## Homo sapiens Renalase (RNLS)

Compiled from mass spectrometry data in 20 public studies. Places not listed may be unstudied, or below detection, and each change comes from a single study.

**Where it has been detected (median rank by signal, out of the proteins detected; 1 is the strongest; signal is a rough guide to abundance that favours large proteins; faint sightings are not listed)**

- 2-cell embryo — #1300 of 6100 (1 study)
- germinal vesicle oocytes — #1400 of 6000 (1 study)
- blastocyst — #2000 of 5800 (1 study)
- kidney tubulointerstitium — #2700 of 6800 (1 study)
- exocrine pancreas parenchyma — #3100 of 5900 (1 study)
- HPAC cells — #3200 of 6100 (1 study)
- HFFF2 cells — #4300 of 6700 (1 study)
- kidney cortex — #4100 of 6200 (1 study)
- A431 cells — #4700 of 7900 (1 study)
- myocardium — #4100 of 6000 (1 study)
- iPSC-derived macrophages — #5700 of 9100 (1 study)
- kidney tubular epithelial cells — #6000 of 9200 (1 study)

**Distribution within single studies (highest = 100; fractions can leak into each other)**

- HCC1419 cells 100, HCC38 cells 59, BT-20 cells 41, MCF7 cells 32, down to CAL-51 cells 23
- SUM185PE cells 100, HCC1937 cells 85, MDA-MB-231 cells 67, MDA-MB-468 cells 62, down to BT-549 cells 39
- COG-LL-394h cells 100, ALL-PO cells 53, PEER cells 52, LC4-1 cells 19, down to DND-41 cells 13
- HPAC cells 100, Panc 10.05 cells 24, PANC-1 cells 5, MIA PaCa-2 cells 4

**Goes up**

- Torin vs DMSO [cultured human cells (FamC set)]: 1.3× (n=4)
- rosiglitazone vs solvent control [adipocytes differentiated in culture from stromal vascular fraction cells of human subcutaneous adipose tissue]: 2.5× (n=7)
- Inflachromene (5 days) vs untreated [proliferative early-passage human IMR90 lung fibroblasts]: quantified only in Inflachromene (n=3)
- day 17 of differentiation vs day 0 [human induced pluripotent stem cells differentiated into keratinocytes in culture]: 1.7× (n=5)
- RMC-7977 (168 h) vs DMSO [human PANC-1 pancreatic cancer cells]: 1.6× (n=3)
- SW620 vs SW480 cells [human SW620 colorectal adenocarcinoma cells vs human SW480 colorectal adenocarcinoma cells]: 1.6× (n=3)

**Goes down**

- passage 0 vs day 17 of differentiation [human induced pluripotent stem cells differentiated into keratinocytes in culture]: 1.9× (n=5)
- 48 h after enzymatic dissociation vs undissociated monolayer [human induced pluripotent stem cell-derived retinal pigment epithelium monolayers]: 1.3× (n=3)